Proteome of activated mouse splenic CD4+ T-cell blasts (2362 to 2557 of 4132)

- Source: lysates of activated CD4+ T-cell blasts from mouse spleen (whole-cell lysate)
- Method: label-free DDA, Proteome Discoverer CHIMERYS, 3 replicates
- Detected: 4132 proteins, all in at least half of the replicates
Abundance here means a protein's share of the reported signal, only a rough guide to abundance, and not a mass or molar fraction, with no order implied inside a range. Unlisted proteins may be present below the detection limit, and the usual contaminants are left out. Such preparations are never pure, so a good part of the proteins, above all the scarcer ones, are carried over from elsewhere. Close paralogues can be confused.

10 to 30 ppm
Gene name	Protein id	Name	Known location
Abi1	Q8CBW3	Abl interactor 1	cytoplasm and nucleus
Abt1	Q9QYL7	Activator of basal transcription 1	nucleus and nucleolus
Actr10	Q9QZB7	Actin-related protein 10	cytoplasm and cytoskeleton
Alad	P10518	Delta-aminolevulinic acid dehydratase	cytoplasm and cytosol
Aldh7a1	Q9DBF1	Alpha-aminoadipic semialdehyde dehydrogenase	cytoplasm and cytosol
Anln	Q8K298	Anillin	nucleus and cytoplasm
Appl1	Q8K3H0	DCC-interacting protein 13-alpha	early endosome membrane and nucleus
Arhgap25	Q8BYW1	Rho GTPase-activating protein 25	
Arl3	Q9WUL7	ADP-ribosylation factor-like protein 3	Golgi and cytoplasm
Arpc1a	Q9R0Q6	Actin-related protein 2/3 complex subunit 1A	cytoplasm and cytoskeleton
Arrdc1	Q99KN1	Arrestin domain-containing protein 1	cell membrane
Asf1b	Q9DAP7	Histone chaperone ASF1B	nucleus and cytoplasm
Aup1	P70295	Lipid droplet-regulating VLDL assembly factor AUP1	endoplasmic reticulum and lipid droplet
B2m	P01887	Beta-2-microglobulin	secreted
B4galt1	P15535	Beta-1,4-galactosyltransferase 1	Golgi and cell membrane
Bicd2	Q921C5	Protein bicaudal D homolog 2	Golgi and cytoplasm
Brd2	Q7JJ13	Bromodomain-containing protein 2	nucleus and chromosome
Ccdc124	Q9D8X2	Coiled-coil domain-containing protein 124	cytoplasm and cytoskeleton
Ccdc25	Q78PG9	Coiled-coil domain-containing protein 25	cell membrane and endomembrane system
Ccnb1	P24860	G2/mitotic-specific cyclin-B1	cytoplasm and nucleus
Cd81	P35762	CD81 antigen	cell membrane and basolateral cell membrane
Cds2	Q99L43	Phosphatidate cytidylyltransferase 2	endoplasmic reticulum
Cdv3	Q4VAA2	Protein CDV3	cytoplasm
Chd1l	Q9CXF7	Chromodomain-helicase-DNA-binding protein 1-like	nucleus and chromosome
Chd8	Q09XV5	Chromodomain-helicase-DNA-binding protein 8	nucleus
Cib1	Q9Z0F4	Calcium and integrin-binding protein 1	membrane and cell membrane
Clptm1	Q8VBZ3	Putative lipid scramblase CLPTM1	membrane
Comt	O88587	Catechol O-methyltransferase	cytoplasm and cell membrane
Cox6b1	P56391	Cytochrome c oxidase subunit 6B1	mitochondrion
Cryl1	Q99KP3	Lambda-crystallin homolog	cytoplasm
Cstf2	Q8BIQ5	Cleavage stimulation factor subunit 2	nucleus
Cyp20a1	Q8BKE6	Cytochrome P450 20A1	membrane
Czib	Q8BHG2	CXXC motif containing zinc binding protein	
Ddx20	Q9JJY4	Probable ATP-dependent RNA helicase DDX20	cytoplasm and nucleus
Denr	Q9CQJ6	Density-regulated protein	cytoplasm
Derl1	Q99J56	Derlin-1	endoplasmic reticulum
Dis3l2	Q8CI75	DIS3-like exonuclease 2	cytoplasm and p-body
Dlgap4	B1AZP2	Disks large-associated protein 4	membrane
Dnaja3	Q99M87	DnaJ homolog subfamily A member 3, mitochondrial	mitochondrion and cytoplasm
Dock5	B2RY04	Dedicator of cytokinesis protein 5	cytoplasm and cell membrane
Dph5	Q9CWQ0	Diphthine methyl ester synthase	
DSCC1	Q14AI0	Sister chromatid cohesion protein DCC1	nucleus
Eeig1	Q78T81	Early estrogen-induced gene 1 protein	nucleus and cytoplasm
Enoph1	Q8BGB7	Enolase-phosphatase E1	cytoplasm and nucleus
Ep300	B2RWS6	Histone acetyltransferase p300	cytoplasm and nucleus
Exoc2	Q9D4H1	Exocyst complex component 2	midbody and midbody ring
Fads1	Q920L1	Acyl-CoA (8-3)-desaturase	endoplasmic reticulum and mitochondrion
Fbxl20	Q9CZV8	F-box/LRR-repeat protein 20	cytoplasm
Fbxl8	Q8CIG9	F-box/LRR-repeat protein 8	
Flot2	Q60634	Flotillin-2	cell membrane and membrane
Fnta	Q61239	Protein farnesyltransferase/geranylgeranyltransferase type-1 subunit alpha	
Fundc2	Q9D6K8	FUN14 domain-containing protein 2	mitochondrion and nucleus
Galk2	Q68FH4	N-acetylgalactosamine kinase	
Gbe1	Q9D6Y9	1,4-alpha-glucan-branching enzyme	
Gch1	Q05915	GTP cyclohydrolase 1	cytoplasm and nucleus
Gdi1	P50396	Rab GDP dissociation inhibitor alpha	cytoplasm and Golgi
Gimap3	Q99MI6	GTPase IMAP family member 3	endoplasmic reticulum
Gmppa	Q922H4	Mannose-1-phosphate guanylyltransferase regulatory subunit alpha	cytoplasm
Gnl1	P36916	Guanine nucleotide-binding protein-like 1	
Gosr2	O35166	Golgi SNAP receptor complex member 2	Golgi and endoplasmic reticulum
Gys1	Q9Z1E4	Glycogen [starch] synthase, muscle	
Gzmc	P08882	Granzyme C	cytolytic granule
Hccs	P53702	Holocytochrome c-type synthase	mitochondrion and membrane
Hexim1	Q8R409	Protein HEXIM1	nucleus and cytoplasm
Hibadh	Q99L13	3-hydroxyisobutyrate dehydrogenase, mitochondrial	mitochondrion
Hibch	Q8QZS1	3-hydroxyisobutyryl-CoA hydrolase, mitochondrial	mitochondrion
Hpf1	Q8CFE2	Histone PARylation factor 1	chromosome and nucleus
Htatip2	Q9Z2G9	Protein HTATIP2	cytoplasm
Igbp1	Q61249	Immunoglobulin-binding protein 1	cytoplasm
Igsf8	Q8R366	Immunoglobulin superfamily member 8	cell membrane
Ints11	Q9CWS4	Integrator complex subunit 11	nucleus and cytoplasm
Ints9	Q8K114	Integrator complex subunit 9	nucleus and cytoplasm
Ist1	Q9CX00	IST1 homolog	cytoplasmic vesicle and cytoplasm
Itga6	Q61739	Integrin alpha-6	cell membrane
Kdm6b	Q5NCY0	Lysine-specific demethylase 6B	nucleus
Kif2c	Q922S8	Kinesin-like protein KIF2C	cytoplasm and cytoskeleton
Knl1	Q66JQ7	Outer kinetochore KNL1 complex subunit KNL1	nucleus and chromosome
Kras	P32883	GTPase KRas	cell membrane and endomembrane system
Ktn1	Q61595	Kinectin	endoplasmic reticulum
Lamtor3	O88653	Ragulator complex protein LAMTOR3	late endosome membrane
Lancl1	O89112	Glutathione S-transferase LANCL1	cytoplasm and cell membrane
Lancl2	Q9JJK2	LanC-like protein 2	nucleus and cytoplasm
Lig3	P97386	DNA ligase 3	nucleus
Lilrb4a	Q64281	Leukocyte immunoglobulin-like receptor subfamily B member 4A	cell membrane
Lrrfip1	Q3UZ39	Leucine-rich repeat flightless-interacting protein 1	nucleus and cytoplasm
Madd	Q80U28	MAP kinase-activating death domain protein	cell membrane and cytoplasm
Man1a1	P45700	Mannosyl-oligosaccharide 1,2-alpha-mannosidase IA	Golgi
Man1a2	P39098	Mannosyl-oligosaccharide 1,2-alpha-mannosidase IB	Golgi
Mcl1	P97287	Induced myeloid leukemia cell differentiation protein Mcl-1 homolog	membrane and cytoplasm
Mfap1a	C0HKD8	Microfibrillar-associated protein 1A	nucleus
Mia2	Q91ZV0	Melanoma inhibitory activity protein 2	endoplasmic reticulum
Mix23	Q8R3Q6	Protein MIX23	
Mms19	Q9D071	MMS19 nucleotide excision repair protein homolog	nucleus and cytoplasm
Mpdu1	Q9R0Q9	Mannose-P-dolichol utilization defect 1 protein	membrane
Mrpl11	Q9CQF0	Large ribosomal subunit protein uL11m	mitochondrion
Mrpl15	Q9CPR5	Large ribosomal subunit protein uL15m	mitochondrion
Mrpl9	Q99N94	Large ribosomal subunit protein bL9m	mitochondrion
Mrps15	Q9DC71	Small ribosomal subunit protein uS15m	mitochondrion
Mrps30	Q9D0G0	Large ribosomal subunit protein mL65	mitochondrion
Mrps5	Q99N87	Small ribosomal subunit protein uS5m	mitochondrion
Mrps9	Q9D7N3	Small ribosomal subunit protein uS9m	mitochondrion
Msmo1	Q9CRA4	Methylsterol monooxygenase 1	endoplasmic reticulum
Nab2	Q61127	NGFI-A-binding protein 2	nucleus
Ndufa4	Q62425	Cytochrome c oxidase subunit NDUFA4	mitochondrion
Ndufb4	Q9CQC7	NADH dehydrogenase [ubiquinone] 1 beta subcomplex subunit 4	mitochondrion
Ndufs8	Q8K3J1	NADH dehydrogenase [ubiquinone] iron-sulfur protein 8, mitochondrial	mitochondrion
Ndufv2	Q9D6J6	NADH dehydrogenase [ubiquinone] flavoprotein 2, mitochondrial	mitochondrion
Nek9	Q8K1R7	Serine/threonine-protein kinase Nek9	cytoplasm and nucleus
Nelfb	Q8C4Y3	Negative elongation factor B	nucleus
Nelfcd	Q922L6	Negative elongation factor D	nucleus
Nle1	Q8VEJ4	Notchless protein homolog 1	nucleus and nucleolus
Nln	Q91YP2	Neurolysin, mitochondrial	mitochondrion and cytoplasm
Nop53	Q8BK35	Ribosome biogenesis protein NOP53	nucleus and nucleolus
Notch2	O35516	Neurogenic locus notch homolog protein 2	cell membrane and nucleus
Nr4a1	P12813	Nuclear receptor subfamily 4 group A member 1	nucleus and cytoplasm
Nras	P08556	GTPase NRas	cell membrane and Golgi
Nrbp1	Q99J45	Nuclear receptor-binding protein	cytoplasm and cell cortex
Nup35	Q8R4R6	Nucleoporin NUP35	nucleus and nuclear pore complex
Ociad1	Q9CRD0	OCIA domain-containing protein 1	endosome
Otulin	Q3UCV8	Ubiquitin thioesterase otulin	cytoplasm
Paat	Q9D2Q3	ATPase PAAT	cytoplasm and mitochondrion
Pcyox1	Q9CQF9	Prenylcysteine oxidase 1	lysosome
Pdlim2	Q8R1G6	PDZ and LIM domain protein 2	cytoplasm and cytoskeleton
Plekha2	Q9ERS5	Pleckstrin homology domain-containing family A member 2	cytoplasm and cell membrane
Plscr3	Q9JIZ9	Phospholipid scramblase 3	mitochondrion and nucleus
Pnisr	A2AJT4	Arginine/serine-rich protein PNISR	nucleus
Pold3	Q9EQ28	DNA polymerase delta subunit 3	cytoplasm and nucleus
Pole	Q9WVF7	DNA polymerase epsilon catalytic subunit A	nucleus
Polr1e	Q8K202	DNA-directed RNA polymerase I subunit RPA49	nucleus and nucleolus
Polr1f	Q78WZ7	DNA-directed RNA polymerase I subunit RPA43	nucleus and nucleolus
Ppil2	Q9D787	RING-type E3 ubiquitin-protein ligase PPIL2	nucleus
Prex1	Q69ZK0	Phosphatidylinositol 3,4,5-trisphosphate-dependent Rac exchanger 1 protein	cytoplasm and cytosol
Prkab1	Q9R078	5'-AMP-activated protein kinase subunit beta-1	
Prmt3	Q922H1	Protein arginine N-methyltransferase 3	cytoplasm and cytosol
Prrc1	Q3UPH1	Protein PRRC1	Golgi and cytoplasm
Ptgr3	Q8BGC4	Prostaglandin reductase-3	peroxisome
Pum1	Q80U78	Pumilio homolog 1	cytoplasm and p-body
Rab5a	Q9CQD1	Ras-related protein Rab-5A	cell membrane and early endosome membrane
Rap1a	P62835	Ras-related protein Rap-1A	cell membrane and cell junction
Rbl1	Q64701	Retinoblastoma-like protein 1	nucleus
Rcor1	Q8CFE3	REST corepressor 1	nucleus
Rgs14	P97492	Regulator of G-protein signaling 14	nucleus and pml body
Rheb	Q921J2	GTP-binding protein Rheb	endomembrane system and lysosome
Rida	P52760	2-iminobutanoate/2-iminopropanoate deaminase	cytoplasm and nucleus
Rps6ka1	P18653	Ribosomal protein S6 kinase alpha-1	nucleus and cytoplasm
Rrbp1	Q99PL5	Ribosome-binding protein 1	endoplasmic reticulum
Rsl24d1	Q99L28	Probable ribosome biogenesis protein RLP24	nucleus and nucleolus
Samsn1	P57725	SAM domain-containing protein SAMSN-1	nucleus and cytoplasm
Sar1a	P36536	Small COPII coat GTPase SAR1A	endoplasmic reticulum and Golgi
Sec11c	Q9D8V7	Signal peptidase complex catalytic subunit SEC11C	endoplasmic reticulum
Sec24a	Q3U2P1	Protein transport protein Sec24A	cytoplasmic vesicle and copii-coated vesicle membrane
Selenoh	Q3UQA7	Selenoprotein H	
Serpine2	Q07235	Glia-derived nexin	secreted and extracellular space
Shoc2	O88520	Leucine-rich repeat protein SHOC-2	cytoplasm and nucleus
Skap1	Q3UUV5	Src kinase-associated phosphoprotein 1	cytoplasm and nucleus
Slbp	P97440	Histone RNA hairpin-binding protein	cytoplasm and nucleus
Slc35b3	Q922Q5	Adenosine 3'-phospho 5'-phosphosulfate transporter 2	Golgi
Slc38a2	Q8CFE6	Sodium-coupled neutral amino acid symporter 2	cell membrane
Slc6a6	O35316	Sodium- and chloride-dependent taurine transporter	cell membrane
Slc7a1	Q09143	High affinity cationic amino acid transporter 1	cell membrane
Smyd2	Q8R5A0	N-lysine methyltransferase SMYD2	cytoplasm and cytosol
Snf8	Q9CZ28	Vacuolar-sorting protein SNF8	cytoplasm and endosome membrane
Snrpg	P62309	Small nuclear ribonucleoprotein G	cytoplasm and cytosol
Tada1	Q99LM9	Transcriptional adapter 1	nucleus
Tbc1d10a	P58802	TBC1 domain family member 10A	cell projection and microvillus
Tecpr1	Q80VP0	Tectonin beta-propeller repeat-containing protein 1	cytoplasmic vesicle and autophagosome membrane
Tex2	Q6ZPJ0	Testis-expressed protein 2	endoplasmic reticulum and nucleus
Tfam	P40630	Transcription factor A, mitochondrial	mitochondrion and nucleus
Tfip11	Q9ERA6	Tuftelin-interacting protein 11	cytoplasm and nucleus
Thyn1	Q91YJ3	Thymocyte nuclear protein 1	nucleus
Timm13	P62075	Mitochondrial import inner membrane translocase subunit Tim13	mitochondrion
Timm23	Q9WTQ8	Mitochondrial import inner membrane translocase subunit Tim23	mitochondrion
Tjp2	Q9Z0U1	Tight junction protein 2	cell junction and adherens junction
Tlr1	Q9EPQ1	Toll-like receptor 1	cell membrane and cytoplasmic vesicle
Tma16	Q9CR02	Translation machinery-associated protein 16	nucleus
Tmem43	Q9DBS1	Transmembrane protein 43	endoplasmic reticulum and nucleus
Tnfaip3	Q60769	Tumor necrosis factor alpha-induced protein 3	cytoplasm and nucleus
Traf1	P39428	TNF receptor-associated factor 1	cytoplasm
Trmt5	Q9D0C4	tRNA (guanine(37)-N(1))-methyltransferase	mitochondrion and nucleus
Trpv2	Q9WTR1	Transient receptor potential cation channel subfamily V member 2	cell membrane and cytoplasm
Trrap	Q80YV3	Transformation/transcription domain-associated protein	nucleus
Ttc5	Q99LG4	Tetratricopeptide repeat protein 5	nucleus and cytoplasm
Ubc	P0CG50	Polyubiquitin-C	cytoplasm and nucleus
Ube4b	Q9ES00	Ubiquitin conjugation factor E4 B	cytoplasm and nucleus
Ufd1	P70362	Ubiquitin recognition factor in ER-associated degradation protein 1	nucleus and cytoplasm
Unc119b	Q8C4B4	Protein unc-119 homolog B	cell projection and cilium
Upf2	A2AT37	Regulator of nonsense transcripts 2	cytoplasm and perinuclear region
Utp25	Q8BTT6	U3 small nucleolar RNA-associated protein 25 homolog	nucleus and nucleolus
Vat1	Q62465	Synaptic vesicle membrane protein VAT-1 homolog	cytoplasm and mitochondrion
Vps45	P97390	Vacuolar protein sorting-associated protein 45	Golgi and endosome membrane
Vti1b	O88384	Vesicle transport through interaction with t-SNAREs homolog 1B	early endosome membrane and late endosome membrane
Wapl	Q65Z40	Wings apart-like protein homolog	nucleus and chromosome
Wdr37	Q8CBE3	WD repeat-containing protein 37	cytoplasm and nucleus
Xpo4	Q9ESJ0	Exportin-4	cytoplasm and nucleus
Yars2	Q8BYL4	Tyrosine--tRNA ligase, mitochondrial	mitochondrion
Znf638	Q61464	Zinc finger protein 638	nucleus